Eukaryotic translation initiation factor 5A (LOC100499632) in Glycine max

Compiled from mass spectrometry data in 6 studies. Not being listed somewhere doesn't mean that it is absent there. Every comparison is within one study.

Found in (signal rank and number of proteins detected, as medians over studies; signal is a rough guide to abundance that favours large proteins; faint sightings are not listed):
- seed | no. 150 of 3500 (1 study)
- alternative protein food | no. 230 of 4300 (1 study)
- radicle | no. 220 of 3100 (1 study)
- miso (microbial community with Glycine max) | no. 190 of 1200 (1 study)
- leaf | no. 430 of 4500 (2 studies, 370 to 490)
- tofu | no. 270 of 1300 (1 study)
- tempeh (microbial community with Glycine max) | no. 280 of 1100 (1 study)